Title: Human herpesvirus 1 gC (Envelope glycoprotein C) [P10228]

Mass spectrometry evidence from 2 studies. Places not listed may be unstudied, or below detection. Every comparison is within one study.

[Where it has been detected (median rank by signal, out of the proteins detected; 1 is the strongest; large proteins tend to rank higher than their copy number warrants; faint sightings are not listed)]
  mature monocyte-derived dendritic cells (Homo sapiens with human herpesvirus 2) [rank 1500 of 3800 (1 study)]
  monocyte-derived mature dendritic cells (Homo sapiens with Human alphaherpesvirus 2) [rank 1600 of 3900 (1 study)]
  iPSC-derived neurons (Homo sapiens with Human alphaherpesvirus 1) [rank 3100 of 8400 (1 study)]
  monocyte-derived mature dendritic cells (Homo sapiens with Human alphaherpesvirus 1) [rank 2400 of 3900 (1 study)]

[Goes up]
  human iPSC-derived (KOLF2.1J) neurons differentiated for 21 days | HSV-1 (MOI 0.1, 5 days) vs mock infection | 23-fold (n=3)
  human iPSC-derived (KOLF2.1J) neurons differentiated for 21 days | HSV-1 (MOI 1, 5 days) vs mock infection | 20-fold (n=3)
  human iPSC-derived (KOLF2.1J) neurons differentiated for 21 days | HSV-1 (MOI 5, 5 days) vs mock infection | 22-fold (n=3)
  monocyte-derived mature dendritic cells generated in culture from human blood | HSV-2 infection (16 h) vs mock infection | 190-fold (n=3)